== PBANKA_1234800 (40S ribosomal protein S9, putative), Plasmodium berghei ==

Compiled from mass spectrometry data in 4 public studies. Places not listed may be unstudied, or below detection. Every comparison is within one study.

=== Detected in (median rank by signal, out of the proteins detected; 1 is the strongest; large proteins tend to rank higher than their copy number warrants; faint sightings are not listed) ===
zygotes; rank 230 of 1200 (1 study)
schizonts; rank 330 of 1800 (1 study)
salivary gland (Anopheles gambiae with Plasmodium berghei); rank 600 of 3000 (1 study)

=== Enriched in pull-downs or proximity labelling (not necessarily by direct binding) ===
mCherry-PP1c pull-down vs wild-type control pull-down [anti-RFP pull-downs from Plasmodium berghei ANKA schizonts]: 2.4x (n=5)